Title: Chaetomium thermophilum CTHT_0002720, 60S ribosomal protein L27

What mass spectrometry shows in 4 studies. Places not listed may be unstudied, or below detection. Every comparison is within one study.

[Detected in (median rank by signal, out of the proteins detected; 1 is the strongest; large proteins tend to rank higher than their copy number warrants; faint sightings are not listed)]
cultured cells — rank 53 of 5000 (1 study)
mycelium — rank 1000 of 3700 (1 study)

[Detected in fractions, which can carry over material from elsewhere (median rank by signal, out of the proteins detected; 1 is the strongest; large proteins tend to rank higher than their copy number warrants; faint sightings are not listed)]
cultured cells, high-molecular-weight SEC fractions — rank 31 of 3000 (1 study)

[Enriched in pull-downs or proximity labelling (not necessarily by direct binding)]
Naa15 pull-down vs untagged wild-type control — IgG-Sepharose TAP pull-outs from mycelium of Chaetomium thermophilum — 5.6x (n=3)